# Homo sapiens CMIP C-Maf-inducing protein [Q8IY22]

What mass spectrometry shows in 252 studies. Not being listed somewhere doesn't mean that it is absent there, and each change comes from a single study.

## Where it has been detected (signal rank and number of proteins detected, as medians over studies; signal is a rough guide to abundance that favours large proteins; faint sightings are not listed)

- platelets  no. 570 of 3100 (7 studies, 230 to 880)
- blood platelets  no. 530 of 2600 (4 studies, 440 to 600)
- Merkel cell carcinoma xenograft tumor (Homo sapiens with Mus musculus)  no. 1600 of 11000 (1 study)
- DU145 cells  no. 1200 of 6000 (1 study)
- Ewing sarcoma cells  no. 1400 of 7300 (1 study)
- iPSC-derived neuronal cells  no. 2200 of 7600 (1 study)
- induced neurons  no. 2100 of 6900 (4 studies, 2000 to 2900)
- COR-L24 cells  no. 2400 of 8500 (1 study)
- A-498 cells  no. 2000 of 5300 (2 studies, 1900 to 2100)
- LS180 cells  no. 2900 of 11000 (1 study)
- AsPC-1 cells  no. 2300 of 6700 (1 study)
- pluripotent stem cell-derived neurons  no. 1800 of 4100 (1 study)
- Caco-2 cells  no. 2400 of 7100 (2 studies, 810 to 4000)
- peripheral blood mononuclear cells  no. 2300 of 6300 (3 studies, 2100 to 4100)
- H460 cells  no. 2300 of 6500 (1 study)
- WaGa cells (Homo sapiens with Merkel cell polyomavirus)  no. 1900 of 4200 (1 study)
- HCCLM3 cells  no. 2200 of 5800 (1 study)
- blood  no. 1800 of 3400 (1 study)
- iPSC-derived neural cells  no. 2800 of 8300 (1 study)
- medulloblastoma  no. 2600 of 7200 (1 study)
- low-density neutrophils  no. 1700 of 3100 (1 study)
- SET-2 cells  no. 2400 of 5900 (1 study)
- iPSC-derived neurons  no. 2700 of 6900 (5 studies, 2500 to 3600)
- iPSC-derived dopaminergic neurons  no. 3000 of 8800 (1 study)
- SW480 and SW620 cells  no. 2000 of 3700 (1 study)
- K562 cells  no. 2500 of 6000 (22 studies, middle half 1900 to 2900)
- HUVEC-CS cells  no. 2500 of 5900 (1 study)
- neutrophils  no. 1800 of 2800 (1 study)
- embryoid bodies  no. 3300 of 9500 (1 study)
- A549 cells (Homo sapiens with Simian adenovirus Y25 with Severe acute respiratory syndrome coronavirus 2)  no. 2700 of 6400 (1 study)
- LM2 cells  no. 2900 of 7400 (1 study)
- SNU-C5 cells (Homo sapiens with Escherichia coli)  no. 3300 of 9100 (1 study)
- OCI-Ly1 cells  no. 3100 of 7900 (1 study)
- cortical organoids  no. 2600 of 5500 (2 studies, 2200 to 2900)
- pancreatic stroma  no. 2600 of 5300 (1 study)
- SNU-C5 cells  no. 3200 of 8000 (1 study)
- AML cells  no. 2700 of 5700 (1 study)
- blood neutrophils  no. 2300 of 4100 (3 studies, 1900 to 2700)
- MEG-01 cells  no. 3100 of 7300 (2 studies, 2800 to 3500)
- placenta barrier model  no. 3100 of 7000 (1 study)
- midbrain organoids  no. 3000 of 6300 (1 study)
- NCI-H2030 cells  no. 2800 of 5600 (2 studies, 2700 to 3000)
- pancreatic islets  no. 3200 of 6900 (1 study)
- A549 cells (Homo sapiens with Influenza B virus)  no. 2800 of 5300 (1 study)
- SW620 cells  no. 3200 of 6800 (3 studies, 2800 to 3300)
- OECM-1 cells  no. 3200 of 6700 (1 study)
- A549-hACE2 cells (Homo sapiens with Severe acute respiratory syndrome coronavirus 2)  no. 3200 of 6700 (1 study)
- A549-hACE2 cells  no. 3300 of 6700 (1 study)
- PeTa cells  no. 2400 of 3700 (1 study)
- iPSC-derived midbrain dopaminergic neurons  no. 3300 of 6800 (2 studies, 2900 to 3700)
- iPSC-derived cortical neurons  no. 3000 of 5500 (2 studies, 2000 to 3900)
- cerebral organoids  no. 3300 of 6800 (5 studies, 2800 to 4200)
- NCI-H292 cells  no. 3100 of 6000 (1 study)
- OE33 cells  no. 3000 of 5500 (1 study)
- BT-549 cells  no. 3600 of 7500 (1 study)
- colorectal cancer organoids  no. 3300 of 6200 (1 study)
- induced pluripotent stem cells  no. 3700 of 7800 (11 studies, middle half 3300 to 4200)
- SK-MEL-28 cells  no. 4400 of 11000 (1 study)
- organotypic epidermis  no. 3500 of 6700 (1 study)
- umbilical vein endothelial cells  no. 3200 of 5600 (2 studies, 3000 to 3500)
- A549 cells (Homo sapiens with Human adenovirus C serotype 5)  no. 3200 of 5600 (1 study)
- NALM-6 cells  no. 4000 of 8100 (1 study)
- HaCaT cells (Homo sapiens with Human alphaherpesvirus 1)  no. 3600 of 6600 (1 study)
- Huh7 cells  no. 4000 of 8300 (4 studies, 2200 to 6100)
- A549-ACE2 cells (Homo sapiens with Severe acute respiratory syndrome-related coronavirus)  no. 3300 of 5700 (1 study)
- A549 cells  no. 3700 of 7100 (20 studies, middle half 3100 to 4300)
- LM3 cells  no. 3200 of 5300 (1 study)
- MDA-MB-468 cells  no. 4700 of 11000 (1 study)
- MDA-MB-231 cells  no. 4100 of 8500 (4 studies, 3500 to 5700)
- NT2-D1 cells  no. 3200 of 5000 (1 study)
- NCI-H1975 cells  no. 4100 of 7900 (1 study)
- trophectoderm-like cells  no. 4200 of 8600 (1 study)
- A549-ACE2 cells (Homo sapiens with Severe acute respiratory syndrome coronavirus 2)  no. 3600 of 6000 (2 studies, 3400 to 3700)
- iPSC-derived macrophages  no. 4400 of 9100 (1 study)
- A549-ACE2 cells  no. 3600 of 6000 (2 studies, 3300 to 3900)
- LS1034 cells  no. 4100 of 7900 (1 study)
- endothelial colony forming cells  no. 4200 of 8300 (1 study)
- A549 cells (Homo sapiens with Influenza A virus)  no. 4300 of 8600 (3 studies, 3000 to 4900)
- prefrontal cortex  no. 4300 of 8500 (1 study)
- LNCaP cells  no. 3700 of 6300 (3 studies, 3400 to 4200)
- MFM223 and MDA-MB-231 cells  no. 3900 of 6900 (1 study)
- bronchoalveolar lavage fluid  no. 3200 of 4600 (1 study)
- brain organoids (Homo sapiens with Oropouche virus)  no. 3400 of 5200 (1 study)
- iPSC-derived midbrain progenitor cells  no. 3900 of 6700 (1 study)
- Calu-3 cells (Homo sapiens with Severe acute respiratory syndrome coronavirus 2)  no. 4100 of 7400 (2 studies, 3900 to 4300)
- HEK293 cells  no. 4500 of 8900 (3 studies, 2100 to 5000)
- foreskin fibroblasts  no. 4500 of 8800 (1 study)
- UT-7 cells  no. 3700 of 5900 (1 study)
- HEL92.1.7 cells  no. 3700 of 5800 (1 study)
- Calu-3 cells  no. 4200 of 7400 (1 study)
- MCF7 cells  no. 4200 of 7400 (2 studies, 3500 to 4800)
- JJN-3 cells  no. 4500 of 8400 (1 study)
- Huh7 cells (Homo sapiens with MERS coronavirus)  no. 4000 of 6900 (1 study)
- RKO cells  no. 4100 of 7000 (3 studies, 4000 to 4600)
- MIA PaCa-2 cells  no. 4000 of 6500 (6 studies, 3300 to 4100)
- aortic endothelial cells  no. 4600 of 8600 (1 study)
- HUVEC  no. 4500 of 8500 (3 studies, 3000 to 4700)
- TT cells  no. 4500 of 8100 (1 study)
- head and neck squamous cell carcinoma tumor  no. 4800 of 9200 (1 study)
- Caco-2 cells (Homo sapiens with Severe acute respiratory syndrome coronavirus 2)  no. 4300 of 7400 (1 study)
- 1321N1 cells  no. 5300 of 11000 (1 study)
- skin organoid epidermis  no. 4300 of 7100 (1 study)
- HepG2 cells  no. 4600 of 8200 (4 studies, 3700 to 5500)
- mesenchymal stem cells  no. 4100 of 6300 (1 study)
- A431 cells  no. 4600 of 7900 (1 study)
- brain endothelial cells  no. 4800 of 8500 (1 study)
- HaCaT cells  no. 4700 of 8100 (2 studies, 3300 to 6000)
- HCT116 cells  no. 5000 of 9300 (2 studies, 4800 to 5300)
- HAP1 cells  no. 4700 of 8000 (4 studies, 4400 to 5600)
- kidney tubular epithelial cells  no. 5100 of 9200 (1 study)
- kidney endothelial cells  no. 4900 of 8500 (1 study)
- U1 cells (Homo sapiens with Human immunodeficiency virus 1)  no. 4200 of 6400 (1 study)
- KBM-7 cells  no. 4600 of 7500 (1 study)
- PC-3 cells  no. 5000 of 9000 (1 study)
- THP-1 cells  no. 4100 of 5900 (1 study)
- U937 cells  no. 4400 of 6800 (2 studies, 4100 to 4700)
- MCF10A cells  no. 4900 of 8400 (2 studies, 4800 to 5000)
- HEK293T cells  no. 4700 of 7800 (3 studies, 2100 to 5400)
- dermal microvascular endothelial cells  no. 4300 of 6500 (1 study)
- MV4-11 cells  no. 4800 of 8100 (2 studies, 4500 to 5200)
- HT-29 cells  no. 5200 of 9100 (3 studies, 4000 to 5700)
- NCI-H1568 cells  no. 4600 of 7200 (1 study)
- liver endothelial cells  no. 5000 of 8400 (1 study)
- NCI-H660 cells  no. 5300 of 9500 (1 study)
- lung endothelial cells  no. 5100 of 8500 (1 study)
- HMy2.C1R cells  no. 4900 of 7700 (1 study)
- SW480 cells  no. 5000 of 8200 (2 studies, 4700 to 5400)
- embryonic stem cells  no. 5100 of 8100 (4 studies, 4200 to 5500)
- MCF7 and T47D cells  no. 4900 of 7400 (1 study)
- Flp-In 293 cells  no. 4900 of 7700 (1 study)
- BT-20 cells  no. 5200 of 8100 (1 study)
- HEK293 Flp-In cells  no. 5300 of 8400 (1 study)
- QBI-293 cells  no. 4800 of 7000 (1 study)
- cardiac endothelial cells  no. 5300 of 8400 (1 study)
- SH-SY5Y cells  no. 5700 of 9400 (5 studies, 4400 to 5800)
- KCNR cells  no. 5500 of 8700 (1 study)
- iPSC-derived cardiomyocytes  no. 5500 of 8600 (2 studies, 3800 to 7100)
- U2OS cells  no. 5200 of 7600 (3 studies, 4000 to 6100)
- Jurkat cells  no. 5200 of 7600 (2 studies, 5100 to 5300)
- urothelial cells (Homo sapiens with BK polyomavirus)  no. 5200 of 7500 (1 study)
- MAST109 cells  no. 5600 of 8700 (1 study)
- LP-1 cells  no. 5500 of 8100 (1 study)
- SU.86.86 cells  no. 5400 of 7900 (1 study)
- HT-1080 cells  no. 5600 of 8500 (2 studies, 5300 to 5900)
- BLM cells  no. 5400 of 7700 (1 study)
- SW1463 cells  no. 5700 of 8600 (1 study)
- DLD-1 cells  no. 6000 of 9300 (2 studies, 5800 to 6200)
- HMC3 cells  no. 5700 of 8200 (1 study)
- colorectal tumor  no. 6800 of 10000 (1 study)

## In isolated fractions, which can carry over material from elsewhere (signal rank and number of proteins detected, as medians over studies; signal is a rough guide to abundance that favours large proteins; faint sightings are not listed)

- K562 cells, lysosomal insoluble fraction  no. 580 of 3600 (1 study)
- HEK293T cells, lysosomes  no. 730 of 2600 (1 study)
- A549 cells, late endosomes (Homo sapiens with Influenza A virus)  no. 1600 of 7200 (1 study)
- A549 cells, early endosomes (Homo sapiens with Influenza A virus)  no. 1800 of 7400 (1 study)

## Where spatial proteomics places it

- cytosol  NCI-H1568 cells, NCI-H2009 cells, HEK293 cells, SGBS preadipocytes
- cytosol, including cytoskeleton  NCI-H322 cells

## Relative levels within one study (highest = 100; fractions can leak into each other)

- autonomic ganglia cancer cell lines 100, kidney cancer cell lines 94, pancreas cancer cell lines 64, pleura cancer cell lines 63, down to endometrium cancer cell lines 24
- BT-20 cells 100, SUM149PT cells 78, CAL-51 cells 62, MCF7 cells 59, down to MDA-MB-157 cells 38
- SET-2 cells 100, UT-7 cells 38, HEL92.1.7 cells 38, SIG-M5 cells 23, down to THP-1 cells 5
- COG-LL-402h cells 100, KARPAS-45 cells 98, COG-LL-317 cells 91, RCH-ACV cells 87, down to LC4-1 cells 33
- COR-L24 cells 100, TT cells 28, SU.86.86 cells 12, KYSE-270 cells 7
- NCI-H2030 cells 100, K562 cells 63, NCI-H1975 cells 41, A431 cells 30, down to SK-MEL-2 cells 9
- AsPC-1 cells 100, MIA PaCa-2 cells 24, Panc 10.05 cells 21, SW1990 cells 11, down to PANC-1 cells 7
- K562 cells 100, NOMO-1 cells 72, MOLM-16 cells 26
- fractions of MDA-MB-231 cells: small extracellular vesicles 100, blebbisomes 60, motile vesicles 35, large extracellular vesicles 19

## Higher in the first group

- primary B cells isolated from human peripheral blood and cultured; EBV infection (2 days) vs uninfected: 2.2× (n=3)
- primary B cells isolated from human peripheral blood and cultured; EBV infection (4 days) vs uninfected: 2× (n=3)
- primary B cells isolated from human peripheral blood and cultured; EBV infection (7 days) vs uninfected: 1.9× (n=3)
- primary B cells isolated from human peripheral blood and cultured; EBV infection (14 days) vs uninfected: 1.9× (n=3)
- primary B cells isolated from human peripheral blood and cultured; EBV infection (28 days) vs uninfected: 2× (n=3)
- primary human coronary artery endothelial cells cultured for 7 days; 1% O2 vs 20% O2 for 7 days: 1.9× (n=5)
- human neural stem cells differentiated in culture for 14 days vs human neural stem cells in culture; 14 days of differentiation (PBS) vs undifferentiated: 2.3× (n=3)
- normal human epidermal keratinocytes cultured from neonatal foreskin; Q-VD-OPh vs DMSO vehicle: quantified only in Q-VD-OPh (n=3)
- patient-derived GNS166 glioma stem cells cultured as adherent neural stem cell cultures; 5 µM FRB44 vs untreated: quantified only in FRB44 (n=4)
- human HCC827 lung adenocarcinoma cells; gefitinib-resistant HCC827/GR vs parental HCC827: 2.3× (n=3)
- human HCCLM3 hepatocellular carcinoma cells; TGFB1 (10 ng/mL, 48 h) vs untreated: 1.6× (n=3)
- human HCT116 colorectal cancer cells; BRG1 knockout after 8 months vs early time point: 1.4× (n=2)
- human HT-1080 fibrosarcoma cells; elesclomol with CuCl2 vs vehicle (DMSO): 1.3× (n=3)
- human Huh7 hepatoma cells; 10 mM FAC with copper vs untreated: 1.5× (n=4)
- human hiPSC-derived Ngn2-induced neurons vs human hiPSCs; Ngn2-induced neurons (18 days) vs hiPSCs: 2.5× (n=2)
- human iPSC-derived NGN2-induced glial-free excitatory neurons (igNeurons) differentiated from iPSCs; 9 days of differentiation vs undifferentiated iPSCs: 2.3× (n=3)
- human iPSC-derived NGN2-induced glial-free excitatory neurons (igNeurons) differentiated from iPSCs; day 40 neurons vs undifferentiated iPSCs: 2.2× (n=3)
- human iPSC-derived cells carrying doxycycline-inducible NGN2, cultured feeder-free; day 7 of neuronal induction vs undifferentiated iPSCs: 2.1× (n=3)
- human iPSC-derived cells carrying doxycycline-inducible NGN2, cultured feeder-free; day 14 of neuronal induction vs undifferentiated iPSCs: 2.4× (n=3)
- human induced pluripotent stem cells 201B7 vs human dermal fibroblasts HDF1388 in culture; iPSC 201B7 vs parental dermal fibroblasts: 5.5× (n=3)
- human KOLF2.1J iPSCs differentiated into neurons in culture; day 28 of neuronal differentiation vs undifferentiated iPSCs: 1.5× (n=5)
- human K029A melanoma cells; chronic BRAF-inhibitor resistant vs parental, both DMSO-treated: 1.5× (n=3)
- human K562 cells with SNORD127 gene inactivated; PMA vs untreated, in SNORD127-inactivated cells: 2.6× (n=3)
- human K562 cells with SNORD98 gene inactivated; PMA vs untreated, in SNORD98-inactivated cells: 1.9× (n=4)
- human K562 cells with SNORD91A gene inactivated; PMA vs untreated, in SNORD91A-inactivated cells: 2.1× (n=4)
- lysosomes isolated by Lyso-IP from human K562 CRISPRi cells (total lysosomal extract); MYLIP knockdown vs non-targeting control: 1.6× (n=3)
- lysosomes isolated by Lyso-IP from human K562 CRISPRi cells (total lysosomal extract); ATP6V1E1 knockdown vs non-targeting control: 2.3× (n=3)
- human LUHMES cells differentiated towards neurons in culture; day 15 of differentiation vs day 0, wild type: quantified only in WT day 15 (n=3)
- early-stage non-small cell lung cancer tumours; large cell neuroendocrine carcinoma vs adenocarcinoma: 1.4× (n=10)
- human MCF-7 breast cancer cells; FGF2 (24 h) vs control: 2.8× (n=3)
- human MCF-7 breast cancer cells; FGF4 (24 h) vs control: 3.1× (n=3)
- human MDA-MB-231 breast cancer cells; palbociclib (7 days) vs DMSO, in serum-containing medium: 1.5× (n=2)
- human MDA-MB-231 triple-negative breast cancer cells; radioresistant vs parental (radiosensitive): 1.8× (n=3)
- human SW620 colorectal adenocarcinoma cells vs human SW480 colorectal adenocarcinoma cells; SW620 vs SW480 cells: 2.8× (n=3)
- small extracellular vesicles from human triple-negative breast cancer cells; chloroquine vs untreated, both in MAP1LC3B knockout: 1.4× (n=2)
- tissue-engineered human veins; reconditioning with whole blood vs decellularized: 1.5× (n=15)

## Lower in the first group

- human A549 lung adenocarcinoma cells; dexamethasone (1 µM, 48 h) vs untreated: 2.2× (n=4)
- human A549-ACE2 cells; tubercidin vs DMSO, SARS-CoV infected: quantified only in SARS-CoV DMSO (n=4)
- human Calu-3 lung adenocarcinoma cells; ancestral SARS-CoV-2 (7 days) vs UV-inactivated ancestral virus: 1.4× (n=3)
- human Calu-3 lung adenocarcinoma cells; ancestral SARS-CoV-2 (7 days) vs not infected: 1.4× (n=3)
- human Calu-3 lung adenocarcinoma cells; alpha variant SARS-CoV-2 (7 days) vs not infected: 1.5× (n=3)
- cultured human cells; covalent PIN1 inhibitor CL41 vs DMSO: 1.4× (n=2)
- FACS-sorted erythroid cells from in vitro differentiation of human CD34+ hematopoietic stem and progenitor cells; orthochromatic stage vs polychromatophilic stage: 1.6× (n=4)
- human HCT116 cells with auxin-inducible degron-tagged UPF1; auxin-induced UPF1 depletion (24 h) vs DMSO: 1.7× (n=4)
- human HEK293 wild-type cells; hypoxia (1% O2, 1 week) vs normoxia (21% O2): 1.6× (n=3)
- human HL-60 acute myeloid leukemia cells; venetoclax-azacitidine resistant subline vs parental: 1.7× (n=4)
- human Huh7.5 hepatoma cells transduced with lentivirus; Zika virus infection vs mock, in empty-vector control cells: 2× (n=4)
- human Huh7.5 hepatoma cells transduced with lentivirus; dengue virus 2 infection vs mock, in empty-vector control cells: 1.8× (n=5)
- proliferative early-passage human IMR90 lung fibroblasts; Inflachromene (5 days) vs untreated: 1.5× (n=3)
- induced hepatocytes differentiated from human iPSCs in culture vs human induced pluripotent stem cells; induced hepatocytes vs iPSCs, both control: quantified only in iPSC control (n=5)
- H9 human embryonic stem cells differentiating into induced neurons by NGN2 induction; day 1 vs day 0 of neuronal differentiation: 1.3× (n=2)
- H9 human embryonic stem cells differentiating into induced neurons by NGN2 induction; day 2 vs day 0 of neuronal differentiation: 1.6× (n=2)
- H9 human embryonic stem cells differentiating into induced neurons by NGN2 induction; day 4 vs day 0 of neuronal differentiation: 2× (n=2)
- H9 human embryonic stem cells differentiating into induced neurons by NGN2 induction; day 6 vs day 0 of neuronal differentiation: 1.5× (n=2); this study has 2 more such comparisons
- human iPSC-derived cardiomyocytes; day 60 vs day 5 of maturation, wild type: 8× (n=3)
- human iPSC-derived cardiomyocytes; day 60 vs day 5 of maturation, cTnC D65A mutant: 2.4× (n=3)
- human iPSC-derived endothelial cells vs human induced pluripotent stem cells; iPSC-derived endothelial cells (day 21) vs undifferentiated iPSCs: 2.7× (n=3)
- human Ff-I01 iPSCs differentiated into hepatocyte-like cells in 2D culture; day 4 of differentiation vs day 0 iPSCs: 1.8× (n=2)
- human Ff-I01 iPSCs differentiated into hepatocyte-like cells in 2D culture; day 7 of differentiation vs day 0 iPSCs: 3× (n=3)
- human Ff-I01 iPSCs differentiated into hepatocyte-like cells in 2D culture; day 9 of differentiation vs day 0 iPSCs: 2.2× (n=3)
- human Ff-I01 iPSCs differentiated into hepatocyte-like cells in 2D culture; day 11 of differentiation vs day 0 iPSCs: 2× (n=3); this study has 3 more such comparisons
- NP-40-soluble proteins of human K562 cells; heat shock (3 h recovery) vs mock shock: 1.4× (n=3)
- human K562 cells; 10-fold excess cysteine vs complete medium (24 h): 1.6× (n=4)
- human LNCaP cells grown in charcoal-stripped serum medium; 10 nM R1881 vs ethanol vehicle: 1.6× (n=3)
- human LNCaP cells; compound T (48 h) vs DMSO: 1.7× (n=3)
- human MCF7 breast cancer cells; tamoxifen-resistant (TAMR) vs parental, both serum-starved and unstimulated: 2.1× (n=3)
- human NCI-H1944 lung adenocarcinoma cells; IFN-γ (48 h) vs no IFN-γ, both with negative control siRNA: 1.6× (n=3)
- human NCI-H1944 lung adenocarcinoma cells; IFN-γ (48 h) vs no IFN-γ, both with PTP4A1 siRNA: 1.3× (n=3)
- hSYN1::dTomato-positive cells FACS-sorted from telencephalic organoids grown from human H9 dual reporter stem cells; day 120 vs day 40 in hSYN1::dTomato+ neurons: 1.5× (n=3)
- human OE33 oesophageal adenocarcinoma cells; radioresistant OE33R vs parental radiosensitive OE33P: 1.6× (n=4)
- pancreatic cells differentiated in vitro from human embryonic stem cell line HUES8; day 59 duct-like organoids vs day 13 pancreatic progenitors: 1.4× (n=3)
- human PaTu-8902 pancreatic cancer cells; 500 nM brequinar (24 h) vs DMSO: 1.3× (n=3)
- human PaTu-8902 pancreatic cancer cells; 5 uM brequinar (24 h) vs DMSO: 2× (n=3)
- human PaTu-8902 pancreatic cancer cells; 500 nM brequinar (7 days) vs DMSO: 1.6× (n=3)
- human PaTu-8902 pancreatic cancer cells; 5 uM brequinar (7 days) vs DMSO: 2.7× (n=3)
- human PaTu-8988T pancreatic cancer cells; 5 uM brequinar (24 h) vs DMSO: 2.1× (n=3)
- human PC3 cells; compound T (48 h) vs DMSO: 1.8× (n=3)
- human SW620 colorectal cancer cells; oxaliplatin vs untreated, both with scramble siRNA: quantified only in siScramble (n=3)

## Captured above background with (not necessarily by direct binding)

- anti-FLAG pull-downs from human MDA-MB-231 cells; Flag-UBL3 pull-down vs Flag empty vector: quantified only in Flag-UBL3 (n=3)

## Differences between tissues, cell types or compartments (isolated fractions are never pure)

- Homo sapiens; foreskin fibroblasts vs HS980 embryonic stem cells: 1.3× lower (n=3)
- Homo sapiens; HUVECs vs iPSCs: 2.1× lower (n=3)
- extracellular vesicles from human MDA-MB-231 breast cancer cells; MoVes vs small EVs: 2.7× lower (n=3)
- Homo sapiens; islets vs exocrine tissue, non-pregnant: 3.6× higher (n=6)
- Homo sapiens; RKO cells vs iPSCs: 1.3× lower (n=3)
- human SW620 colorectal cancer cells; small extracellular vesicles vs cell lysate: 72× higher (n=3)
- human SW620 colorectal cancer cells; large extracellular vesicles vs cell lysate: 74× higher (n=3)
- human SW620 colorectal cancer cells; small membrane-bound remnants vs cell lysate: 21× higher (n=3)

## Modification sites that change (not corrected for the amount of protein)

- K74 ubiquitylation (GlyGly on lysine) (Q8IY22): left atrial appendage tissue of patients undergoing cardiac valve surgery; atrial fibrillation vs sinus rhythm: 1.6× higher (n=3)
- S256 phosphorylation (Q8IY22): washed blood platelets from healthy adult volunteers; CRP-XL (10 µg/ml, 5 min) vs resting: 6× higher (n=5)
- S377 phosphorylation (Q8IY22): washed blood platelets from healthy adult volunteers; CRP-XL (10 µg/ml, 5 min) vs resting: 1.4× lower (n=5)
- S377 phosphorylation (Q8IY22): human RPE-1 retinal pigment epithelial cells; DYRK1A(WT)-SFB overexpression vs parental: 1.5× higher (n=4)
- S377 phosphorylation (Q8IY22): human RPE-1 retinal pigment epithelial cells; kinase-dead DYRK1A(K188R)-SFB vs wild-type DYRK1A-SFB overexpression: 1.3× lower (n=4)